Phosphosite changes after 72 h of FGF7 in human T47D breast cancer cells

Wild-type T47D cells, an estrogen- and progesterone-receptor-positive breast cancer line, were grown with FGF7 for 72 hours or left untreated. Phosphopeptides were then enriched and measured by label-free mass spectrometry. FGF7, also called keratinocyte growth factor, signals selectively through the IIIb isoform of FGFR2.

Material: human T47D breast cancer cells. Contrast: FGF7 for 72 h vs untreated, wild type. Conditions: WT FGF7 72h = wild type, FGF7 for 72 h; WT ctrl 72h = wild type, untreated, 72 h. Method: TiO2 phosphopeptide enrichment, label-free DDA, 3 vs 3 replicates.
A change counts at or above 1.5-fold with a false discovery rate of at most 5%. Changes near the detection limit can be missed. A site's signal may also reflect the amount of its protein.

Of 4632 phosphorylation sites compared, none was higher and 2 lower in “WT FGF7 72h” than in “WT ctrl 72h”.

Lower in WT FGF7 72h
CTNND1 S349 [O60716]: 5×, 3/3 agree, q=0.05; CTNND1 S352 [O60716]: 4.9×, 3/3 agree, q=0.05.

The two sites that fall are both on p120 catenin (CTNND1), which regulates adherens junctions. They lie three residues apart and are likely read from the same peptide, so they are not independent evidence.